SPAC806.06c Nicotinamide/nicotinic acid mononucleotide adenylyltransferase in Schizosaccharomyces pombe

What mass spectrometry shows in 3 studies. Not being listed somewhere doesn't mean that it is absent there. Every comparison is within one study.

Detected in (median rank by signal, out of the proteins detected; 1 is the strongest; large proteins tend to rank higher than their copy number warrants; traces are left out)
• cultured cells; no. 1700 of 3000 (2 studies, 1600 to 1800)

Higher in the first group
• Schizosaccharomyces pombe whole-cell lysates; phosphate-free medium for 8 h vs before starvation: 1.8-fold
• Schizosaccharomyces pombe whole-cell lysates; phosphate-free medium for 12 h vs before starvation: 2.1-fold
• Schizosaccharomyces pombe whole-cell lysates; phosphate-free medium for 24 h vs before starvation: 2.5-fold